Co-purifying proteins of the Strep-tagged NUP98-PSIP1 (p52) fusion in human cultured cells

The NUP98-PSIP1 fusion joins the FG-repeat N-terminus of NUP98 to a portion of PSIP1, also known as LEDGF. In its p52 isoform, PSIP1 is a chromatin-associated protein involved in splicing regulation. The Strep-tagged fusion was purified on Strep-Tactin from stably expressing human cells. The result was compared with the same purification from parental cells.

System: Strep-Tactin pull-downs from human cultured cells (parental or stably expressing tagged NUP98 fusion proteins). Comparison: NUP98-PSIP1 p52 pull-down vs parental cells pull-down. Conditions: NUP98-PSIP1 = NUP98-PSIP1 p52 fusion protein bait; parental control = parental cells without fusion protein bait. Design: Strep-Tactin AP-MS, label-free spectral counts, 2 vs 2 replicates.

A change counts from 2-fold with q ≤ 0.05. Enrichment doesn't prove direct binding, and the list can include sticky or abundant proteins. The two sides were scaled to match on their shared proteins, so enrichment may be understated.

Of 247 proteins tested, 2 were enriched.

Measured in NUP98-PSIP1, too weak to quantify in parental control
• mRNA export factor RAE1 (RAE1)  2/2 replicates
• PC4 and SFRS1-interacting protein (PSIP1)  2/2 replicates

PSIP1 peptides most likely come from the fusion bait itself rather than from a separate endogenous partner. RAE1 co-purifies through the GLEBS motif retained in the NUP98 part of the fusion.